== GSTZ1 maleylacetoacetate isomerase, Macaca fascicularis ==

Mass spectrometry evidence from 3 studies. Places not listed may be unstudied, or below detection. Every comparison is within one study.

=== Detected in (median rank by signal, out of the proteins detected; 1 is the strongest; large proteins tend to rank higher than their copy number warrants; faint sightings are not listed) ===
  liver [no. 780 of 4300 (1 study)]
  spinal cord [no. 2900 of 5200 (1 study)]
  cerebral cortex [no. 3600 of 5300 (1 study)]

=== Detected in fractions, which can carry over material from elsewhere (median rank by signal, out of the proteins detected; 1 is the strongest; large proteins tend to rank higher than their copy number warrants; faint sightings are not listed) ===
  cerebral cortex, synaptosomes [no. 1800 of 7900 (1 study)]